Poly(rC)-binding protein 1 (Pcbp1), Cricetulus griseus

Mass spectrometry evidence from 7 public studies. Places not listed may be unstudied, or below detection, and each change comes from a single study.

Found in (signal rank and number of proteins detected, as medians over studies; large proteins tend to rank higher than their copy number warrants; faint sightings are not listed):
V79 cells  rank 98 of 2200 (1 study)
CHO-K1GS cells  rank 150 of 4700 (1 study)
CHO cells  rank 110 of 1100 (1 study)
CHO-K1 cells  rank 200 of 3700 (4 studies, 120 to 400)

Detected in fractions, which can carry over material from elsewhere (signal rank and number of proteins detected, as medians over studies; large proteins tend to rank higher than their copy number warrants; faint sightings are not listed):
CHO cells, culture medium  rank 360 of 1400 (1 study)